Homo sapiens 6-phosphogluconate dehydrogenase, decarboxylating (PGD) (entries 1 to 285 of 1428)

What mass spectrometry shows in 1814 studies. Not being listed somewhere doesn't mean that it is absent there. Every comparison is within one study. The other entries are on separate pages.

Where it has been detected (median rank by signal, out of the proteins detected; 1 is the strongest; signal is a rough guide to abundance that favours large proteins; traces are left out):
• monocyte-derived mature dendritic cells (Homo sapiens with Human alphaherpesvirus 2)  rank 17 of 3900 (1 study)
• monocyte-derived mature dendritic cells  rank 18 of 3900 (1 study)
• cultured adipocytes  rank 23 of 6000 (1 study)
• mature monocyte-derived dendritic cells (Homo sapiens with human herpesvirus 2)  rank 19 of 3800 (1 study)
• mature monocyte-derived dendritic cells  rank 20 of 3800 (1 study)
• mature monocyte-derived dendritic cells (Homo sapiens with human herpesvirus 1)  rank 20 of 3800 (1 study)
• monocyte-derived mature dendritic cells (Homo sapiens with Human alphaherpesvirus 1)  rank 21 of 3900 (1 study)
• A549 cells (Homo sapiens with Influenza A virus)  rank 35 of 7100 (4 studies, 30 to 130)
• low-density neutrophils  rank 25 of 3200 (1 study)
• neuroepithelial stem cells  rank 26 of 3200 (1 study)
• SNU-475 cells  rank 15 of 1000 (1 study)
• differentiated neurons  rank 29 of 3200 (1 study)
• A549-ACE2 cells (Homo sapiens with Severe acute respiratory syndrome-related coronavirus)  rank 39 of 5700 (1 study)
• NCI-H838 cells  rank 33 of 3100 (1 study)
• SKM-1 cells  rank 47 of 6000 (1 study)
• HEL cells  rank 45 of 5500 (1 study)
• A549-hACE2 cells  rank 54 of 6700 (1 study)
• A549 cells (Homo sapiens with Influenza B virus)  rank 49 of 5300 (1 study)
• A549 cells  rank 53 of 6200 (33 studies, middle half 44 to 72)
• Huh1 cells  rank 52 of 5900 (2 studies, 33 to 71)
• A549-hACE2 cells (Homo sapiens with Severe acute respiratory syndrome coronavirus 2)  rank 56 of 6700 (1 study)
• A549 cells (Homo sapiens with Simian adenovirus Y25 with Severe acute respiratory syndrome coronavirus 2)  rank 55 of 6400 (1 study)
• blood neutrophils  rank 41 of 3500 (10 studies, middle half 30 to 80)
• adipocytes  rank 44 of 3700 (2 studies, 42 to 45)
• germinal vesicle oocytes  rank 56 of 6000 (1 study)
• 2-cell embryo  rank 57 of 6100 (1 study)
• iPSC-derived myoblasts  rank 58 of 5700 (1 study)
• HCCLM3 cells  rank 59 of 5800 (1 study)
• cardiac endothelial cells  rank 76 of 8400 (1 study)
• neutrophils  rank 45 of 2900 (5 studies, 35 to 230)
• iPSC-derived neuronal cells  rank 74 of 7600 (1 study)
• SET-2 cells  rank 66 of 5900 (1 study)
• anterior lens capsule  rank 64 of 5500 (1 study)
• OV81.2 cells  rank 74 of 7200 (1 study)
• monocyte-derived macrophages  rank 53 of 3400 (11 studies, middle half 32 to 100)
• skin-derived mast cells  rank 58 of 4100 (1 study)
• JeKo-1 cells  rank 68 of 5500 (1 study)
• circulating osteoprogenitor cells  rank 50 of 2900 (1 study)
• iPSC-derived microglia  rank 65 of 4800 (4 studies, 29 to 130)
• EOL-1 cells  rank 72 of 5900 (1 study)
• cancer-associated fibroblasts  rank 78 of 6700 (2 studies, 49 to 110)
• macrophages  rank 58 of 3600 (2 studies, 35 to 80)
• PL-21 cells  rank 73 of 5700 (1 study)
• A673 cells  rank 76 of 5900 (2 studies, 60 to 92)
• A549-ACE2 cells (Homo sapiens with Severe acute respiratory syndrome coronavirus 2)  rank 76 of 5700 (3 studies, 38 to 81)
• A549 cells (Homo sapiens with Severe acute respiratory syndrome coronavirus 2)  rank 66 of 4100 (4 studies, 43 to 83)
• THP-1 macrophages (Homo sapiens with Vaccinia virus)  rank 89 of 7200 (1 study)
• intestinal epithelial cell monolayers  rank 78 of 5500 (1 study)
• differentiated neural progenitor cells  rank 82 of 5900 (1 study)
• monocytes (Homo sapiens with Zika virus)  rank 57 of 2800 (1 study)
• brain organoids (Homo sapiens with Oropouche virus)  rank 78 of 5200 (1 study)
• Kasumi-1 cells  rank 73 of 4500 (3 studies, 71 to 160)
• H4 cells  rank 78 of 5100 (1 study)
• iPSC-derived dopaminergic neurons  rank 100 of 8800 (1 study)
• pelvis  rank 83 of 5400 (1 study)
• monocytes  rank 61 of 2900 (4 studies, 40 to 84)
• prostate tumor orthograft (Homo sapiens with Mus musculus)  rank 62 of 3000 (1 study)
• K029A cells  rank 93 of 6600 (1 study)
• vertebra  rank 87 of 5700 (1 study)
• pancreatic duct-like organoids  rank 86 of 5200 (2 studies, 79 to 92)
• medulloblastoma tumor  rank 110 of 8300 (1 study)
• internal thoracic artery endothelial cells  rank 66 of 3000 (1 study)
• A549-ACE2 cells  rank 91 of 5700 (3 studies, 43 to 91)
• blastocyst  rank 93 of 5800 (1 study)
• HEL92.1.7 cells  rank 94 of 5800 (1 study)
• liver endothelial cells  rank 110 of 8400 (1 study)
• SCaBER cells  rank 92 of 5400 (1 study)
• pelvis bone marrow  rank 93 of 5500 (1 study)
• OE19 cells  rank 72 of 3200 (1 study)
• nasal epithelium ALI culture  rank 83 of 4300 (1 study)
• UT-7 cells  rank 98 of 5900 (1 study)
• A549 cells (Homo sapiens with Human adenovirus C serotype 5)  rank 99 of 5600 (1 study)
• lung endothelial cells  rank 120 of 8500 (1 study)
• brown adipocytes  rank 74 of 3100 (1 study)
• 3D bone model  rank 78 of 3300 (1 study)
• iPSC-derived cortical neurons  rank 100 of 5500 (2 studies, 94 to 110)
• MUTZ-3 cells  rank 88 of 4200 (1 study)
• PLB-985 cells  rank 110 of 5900 (1 study)
• THP-1 macrophages  rank 79 of 3200 (11 studies, middle half 64 to 120)
• nasal epithelium ALI culture (Homo sapiens with Severe acute respiratory syndrome coronavirus 2)  rank 93 of 4300 (1 study)
• aortic endothelial cells  rank 110 of 6100 (2 studies, 89 to 130)
• iPSC-derived macrophages  rank 96 of 4500 (4 studies, 45 to 130)
• ME-1 cells  rank 110 of 5800 (1 study)
• peripheral blood mononuclear cells  rank 110 of 5900 (5 studies, 69 to 380)
• NUGC cells  rank 69 of 2200 (1 study)
• Ewing sarcoma cells  rank 130 of 7300 (1 study)
• NIH:OVCAR-3 cells  rank 100 of 4900 (1 study)
• kidney endothelial cells  rank 140 of 8500 (1 study)
• 2102Ep cells  rank 85 of 3200 (1 study)
• medulloblastoma  rank 130 of 7700 (2 studies, 100 to 160)
• pluripotent stem cell-derived neurons  rank 96 of 4100 (1 study)
• MEG-01 cells  rank 130 of 7300 (2 studies, 100 to 160)
• ovarian clear cell carcinoma cells  rank 120 of 6100 (1 study)
• esophageal epithelium  rank 77 of 2500 (1 study)
• monocyte-derived dendritic cells  rank 71 of 2100 (1 study)
• choroid plexus organoids  rank 120 of 6300 (1 study)
• telencephalic organoids  rank 120 of 5900 (1 study)
• neural stem cells  rank 140 of 8400 (2 studies, 110 to 170)
• KG-1 cells  rank 120 of 6000 (1 study)
• pancreatic β-like cell spheroids  rank 76 of 2400 (1 study)
• iPSC-derived neurons  rank 130 of 6800 (6 studies, 120 to 380)
• GP2d cells  rank 120 of 6200 (1 study)
• cerebral organoids  rank 120 of 5400 (9 studies, middle half 91 to 130)
• intervertebral disc (Homo sapiens with Mycobacterium tuberculosis)  rank 60 of 1400 (1 study)
• organotypic epidermis  rank 130 of 6700 (1 study)
• C3A cells  rank 95 of 3400 (1 study)
• AGS cells  rank 120 of 5300 (3 studies, 100 to 470)
• microglia  rank 140 of 7200 (1 study)
• brain endothelial cells  rank 150 of 8500 (1 study)
• SW1463 cells  rank 150 of 8600 (1 study)
• Mono-Mac-6 cells  rank 130 of 6000 (1 study)
• NB4 cells  rank 120 of 4900 (2 studies, 10 to 220)
• H1792 cells  rank 90 of 2900 (1 study)
• leukemic stem/progenitor cells  rank 150 of 7800 (1 study)
• VL-17A cells  rank 130 of 6100 (1 study)
• uterine fluid  rank 83 of 2400 (1 study)
• neural stem cell spheroids  rank 87 of 2600 (1 study)
• glioma stem cells  rank 140 of 7000 (3 studies, 98 to 170)
• KURAMOCHI cells  rank 120 of 5100 (1 study)
• naive pluripotent stem cells  rank 110 of 4300 (1 study)
• pericytes  rank 140 of 6500 (1 study)
• brain microvascular endothelial cells  rank 120 of 4900 (5 studies, 120 to 170)
• LS180 cells  rank 180 of 11000 (1 study)
• THP-1 cells (Homo sapiens with Semliki Forest virus)  rank 120 of 4900 (1 study)
• T2 cells  rank 120 of 4700 (1 study)
• pancreatic cancer cell lines  rank 100 of 3500 (1 study)
• enteroids  rank 140 of 6300 (1 study)
• intermediate monocytes  rank 110 of 4100 (1 study)
• induced neurons  rank 140 of 5900 (5 studies, 100 to 460)
• placenta barrier model  rank 150 of 7000 (1 study)
• OKF6/TERT1 cells  rank 120 of 4100 (1 study)
• ML-2 cells  rank 140 of 5800 (1 study)
• 1321N1 cells  rank 190 of 11000 (1 study)
• iPSC-derived midbrain dopaminergic neurons  rank 150 of 6800 (2 studies, 120 to 180)
• esophagus  rank 96 of 2800 (6 studies, 52 to 280)
• iPSC-derived podocytes  rank 110 of 3400 (1 study)
• BLM cells  rank 160 of 7700 (1 study)
• liver microtissues  rank 67 of 1300 (1 study)
• KARPAS-45 cells  rank 110 of 3400 (1 study)
• hematopoietic stem cells  rank 110 of 3500 (1 study)
• blood outgrowth endothelial cells  rank 170 of 8300 (1 study)
• SU-DIPGXIII cells  rank 96 of 2600 (1 study)
• A-498 cells  rank 140 of 5300 (2 studies, 120 to 150)
• MCF7 and T47D cells  rank 160 of 7400 (1 study)
• trophectoderm-like cells  rank 180 of 8600 (1 study)
• MDA-MB-415 cells  rank 120 of 4000 (1 study)
• nasal secretions  rank 71 of 1400 (1 study)
• testis  rank 120 of 3900 (2 studies, 73 to 160)
• cortical organoids  rank 130 of 4800 (5 studies, 92 to 210)
• pluripotent stem cells  rank 140 of 5600 (1 study)
• NALM-6 cells  rank 170 of 8100 (1 study)
• Ishikawa cells  rank 140 of 5400 (2 studies, 95 to 190)
• Flp-In T-REx 293 cells  rank 180 of 8300 (1 study)
• THP-1 cells (Homo sapiens with Mycobacterium marinum)  rank 110 of 3100 (1 study)
• Huh-7 Lunet cells  rank 100 of 2700 (1 study)
• K562 cells  rank 150 of 5900 (24 studies, middle half 120 to 200)
• lymphoma cell lines  rank 190 of 9100 (1 study)
• upper respiratory tract swabs (Homo sapiens with Severe acute respiratory syndrome coronavirus 2)  rank 69 of 1200 (1 study)
• neural progenitor cells  rank 150 of 5700 (5 studies, 68 to 180)
• RS4;11 cells  rank 150 of 5800 (1 study)
• osteosarcoma cells  rank 170 of 7100 (1 study)
• IMR-90 cells  rank 170 of 7500 (1 study)
• iPSC-derived astrocytes (Homo sapiens with JC polyomavirus)  rank 180 of 7600 (1 study)
• MM6 cells  rank 160 of 5900 (1 study)
• vertebra bone marrow  rank 150 of 5400 (1 study)
• H9 embryonic stem cells  rank 140 of 4600 (1 study)
• skull bone marrow  rank 140 of 4300 (1 study)
• pericytes (Homo sapiens with Severe acute respiratory syndrome coronavirus 2)  rank 170 of 6500 (1 study)
• coronary artery endothelial cells  rank 130 of 3900 (4 studies, 110 to 500)
• LOUCY cells  rank 120 of 3600 (1 study)
• SGBS preadipocytes  rank 110 of 2600 (1 study)
• oocytes  rank 91 of 1900 (1 study)
• iPSC-derived neural cells  rank 190 of 8300 (1 study)
• ocular surface  rank 84 of 1600 (1 study)
• AML blasts  rank 160 of 5800 (2 studies, 120 to 200)
• HEK293 Flp-In cells  rank 200 of 8400 (1 study)
• LM3 cells  rank 160 of 5300 (1 study)
• OCI-AML5 cells  rank 170 of 5900 (1 study)
• dental pulp stem cells  rank 140 of 4400 (1 study)
• induced pluripotent stem cells  rank 180 of 7000 (20 studies, middle half 110 to 240)
• peripheral blood leukocytes  rank 140 of 4100 (1 study)
• Jurkat cells  rank 160 of 5600 (19 studies, middle half 120 to 220)
• OCI-AML2 cells  rank 160 of 5200 (2 studies, 110 to 210)
• peripheral blood leukemia cells  rank 160 of 5600 (3 studies, 100 to 220)
• stem cell-derived cerebral organoids  rank 160 of 5600 (1 study)
• colorectal cancer organoids  rank 150 of 4600 (4 studies, 100 to 170)
• pericytes (Homo sapiens with Human immunodeficiency virus 1 with Severe acute respiratory syndrome coronavirus 2)  rank 180 of 6500 (1 study)
• Ewing sarcoma xenograft tumors (Homo sapiens with Mus musculus)  rank 170 of 5600 (1 study)
• cortical plate  rank 110 of 2600 (1 study)
• CD34+ hematopoietic stem/progenitor cells  rank 190 of 7000 (1 study)
• KG-1a cells  rank 170 of 6000 (1 study)
• peripheral blood AML blasts  rank 170 of 5500 (1 study)
• skin organoid epidermis  rank 190 of 7100 (1 study)
• iPSC-derived midbrain progenitor cells  rank 180 of 6700 (1 study)
• white blood cells  rank 110 of 2100 (2 studies, 55 to 160)
• retinal pigment epithelium  rank 190 of 7100 (1 study)
• endothelial colony forming cells  rank 210 of 8300 (1 study)
• HUVEC  rank 180 of 6000 (7 studies, 120 to 500)
• U1 cells (Homo sapiens with Human immunodeficiency virus 1)  rank 180 of 6400 (1 study)
• double-positive cells  rank 180 of 5800 (1 study)
• bronchial epithelial cells (Homo sapiens with Severe acute respiratory syndrome-related coronavirus)  rank 170 of 5400 (1 study)
• cortical neurons  rank 110 of 2200 (1 study)
• bone marrow mesenchymal stem cells  rank 150 of 4000 (3 studies, 130 to 260)
• gingival crevicular fluid (Homo sapiens with microbial community)  rank 120 of 2500 (1 study)
• urothelial tumor cells  rank 140 of 3700 (1 study)
• H1944 cells  rank 120 of 2700 (1 study)
• mobilized peripheral blood CD34+ cells  rank 210 of 8300 (1 study)
• RC-K8 cells  rank 210 of 7800 (1 study)
• bone marrow  rank 150 of 3800 (2 studies, 110 to 180)
• endothelial cells  rank 120 of 2700 (2 studies)
• DAOY cells  rank 180 of 5900 (2 studies, 140 to 230)
• U-937 cells  rank 170 of 4900 (7 studies, 81 to 210)
• BT-549 cells  rank 180 of 5900 (4 studies, 86 to 360)
• IGROV1 cells  rank 170 of 5200 (1 study)
• HSB-2 cells  rank 140 of 3300 (1 study)
• N/TERT keratinocytes  rank 160 of 4700 (1 study)
• limbal epithelial stem cells  rank 160 of 4100 (1 study)
• CFPAC-1 cells  rank 110 of 2200 (2 studies, 110 to 120)
• PEER cells  rank 140 of 3400 (1 study)
• differentiated SH-SY5Y cells  rank 90 of 1300 (1 study)
• Hs 766T cells  rank 120 of 2400 (2 studies, 120 to 130)
• stem cell-derived cardiomyocyte aggregates  rank 160 of 4000 (1 study)
• SEM cells  rank 220 of 8100 (1 study)
• lung microvascular endothelial cells  rank 170 of 4600 (1 study)
• bronchial epithelial cells (Homo sapiens with Severe acute respiratory syndrome coronavirus 2)  rank 180 of 5400 (1 study)
• THP-1 cells  rank 170 of 4400 (20 studies, middle half 130 to 240)
• HepAD38 cells  rank 170 of 4400 (1 study)
• HCC38 cells  rank 79 of 960 (1 study)
• lung adenocarcinoma cells  rank 190 of 5600 (3 studies, 69 to 480)
• OCI cells  rank 140 of 2900 (1 study)
• MV4-11 cells  rank 200 of 6300 (6 studies, 190 to 270)
• midbrain organoids  rank 170 of 4400 (2 studies, 110 to 230)
• T-ALL cells  rank 180 of 4800 (2 studies, 120 to 230)
• NCI-H2030 cells  rank 190 of 5600 (2 studies, 85 to 300)
• iPSC-derived neural stem cells (Homo sapiens with Dengue virus)  rank 100 of 1500 (1 study)
• tear fluid  rank 120 of 2100 (8 studies, middle half 97 to 150)
• U-87 MG cells  rank 190 of 5200 (4 studies, 140 to 690)
• 293T cells (Homo sapiens with Severe acute respiratory syndrome coronavirus 2)  rank 230 of 7600 (1 study)
• MOLM-13 cells  rank 180 of 4800 (4 studies, 110 to 380)
• SK-OV-3 cells  rank 170 of 4400 (4 studies, 120 to 210)
• leukocytes  rank 78 of 880 (1 study)
• MDA-MB-468 cells  rank 200 of 5600 (5 studies, 150 to 290)
• RKO cells  rank 190 of 5200 (9 studies, middle half 180 to 280)
• MRC-5 cells (Homo sapiens with Simian adenovirus Y25 with Severe acute respiratory syndrome coronavirus 2)  rank 200 of 5900 (1 study)
• CCRF-CEM cells  rank 160 of 3600 (1 study)
• air-liquid interface bronchial epithelial cultures (Homo sapiens with Rhinovirus C)  rank 120 of 1900 (1 study)
• U251 cells  rank 200 of 5400 (3 studies, 95 to 220)
• HFFF2 cells (Homo sapiens with Human betaherpesvirus 5)  rank 220 of 6800 (1 study)
• Flp-In 293 cells  rank 240 of 7700 (1 study)
• DLD-1 cells  rank 170 of 3800 (9 studies, middle half 100 to 190)
• SH-SY5Y cells  rank 230 of 7100 (16 studies, middle half 190 to 360)
• bone marrow leukemic blasts  rank 130 of 2200 (1 study)
• kidney tubular epithelial cells  rank 260 of 9200 (1 study)
• jejunal enteroids  rank 220 of 6700 (1 study)
• prostate cancer organoids  rank 230 of 7100 (1 study)
• hESC-derived organoids  rank 230 of 7200 (1 study)
• neurons  rank 210 of 5800 (1 study)
• SCC13 cells  rank 180 of 4400 (1 study)
• LNCaP cells  rank 200 of 5000 (8 studies, middle half 180 to 310)
• NCI-H660 cells  rank 270 of 9500 (1 study)
• ovarian carcinoma  rank 190 of 4400 (1 study)
• Calu-3 cells (Homo sapiens with Severe acute respiratory syndrome coronavirus 2)  rank 240 of 7400 (4 studies, 230 to 270)
• CD8+ CAR-T cells  rank 230 of 6400 (1 study)
• bronchial epithelial cells  rank 170 of 3700 (3 studies, 170 to 320)
• thrombus  rank 120 of 1800 (2 studies)
• iPSC-derived neural stem cells (Homo sapiens with Zika virus)  rank 110 of 1500 (1 study)
• SD-1 cells  rank 220 of 5700 (1 study)
• LUHMES cells  rank 200 of 4700 (2 studies, 120 to 270)
• EA.hy926 cells  rank 250 of 7900 (2 studies)
• liver metastasis  rank 240 of 7000 (1 study)
• lens  rank 85 of 880 (2 studies, 64 to 110)
• OECM-1 cells  rank 240 of 6700 (1 study)
• tear fluid and conjunctival cells  rank 95 of 1100 (1 study)
• fibroblasts (Homo sapiens with human cytomegalovirus)  rank 240 of 6600 (1 study)
• renal proximal tubular epithelial cells (Homo sapiens with BK polyomavirus)  rank 250 of 7500 (1 study)
• MRC-5 cells  rank 170 of 3500 (3 studies, 170 to 230)
• urothelial tumoroids  rank 180 of 3800 (1 study)
• lentoid bodies  rank 270 of 8700 (1 study)
• tumor-associated macrophages  rank 200 of 4700 (2 studies, 46 to 350)
• imBMEP-A cells  rank 170 of 3500 (1 study)
• LNCaP AI cells  rank 240 of 6700 (1 study)
• MOLT-4 cells  rank 220 of 5600 (2 studies, 200 to 240)
• dermal microvascular endothelial cells  rank 240 of 6700 (2 studies, 230 to 260)
• GAMG cells  rank 250 of 7000 (2 studies, 170 to 320)
• HL-60 cells  rank 200 of 4600 (6 studies, 140 to 370)